**Parasitophorous vacuole membrane protein S16 (Pfs16) in Plasmodium falciparum**

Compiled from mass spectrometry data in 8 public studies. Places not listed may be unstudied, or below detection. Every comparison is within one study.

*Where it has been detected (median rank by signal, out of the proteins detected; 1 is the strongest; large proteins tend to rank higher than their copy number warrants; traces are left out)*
- gametocytes  no. 24 of 3300 (2 studies, 4 to 44)
- stage V gametocytes  no. 34 of 2300 (1 study)
- ookinetes  no. 28 of 1400 (1 study)
- cultured cells  no. 52 of 3800 (2 studies, 23 to 82)
- asexual blood stage (Plasmodium falciparum with Homo sapiens)  no. 870 of 5900 (1 study)

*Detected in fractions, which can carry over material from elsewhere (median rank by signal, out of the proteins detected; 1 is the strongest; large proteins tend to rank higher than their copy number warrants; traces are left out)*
- gametocytes, 45-60% sucrose fraction  no. 1 of 1700 (1 study)
- gametocytes, 35-45% sucrose fraction  no. 1 of 1700 (1 study)
- gametocytes, 25-35% sucrose fraction  no. 1 of 1600 (1 study)

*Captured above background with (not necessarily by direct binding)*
- anti-FLAG pull-downs from stage V gametocytes of Plasmodium falciparum NF54/iGP2; Pfs230-FLAG pull-down vs wild-type (untagged) pull-down: 2.5-fold (n=3)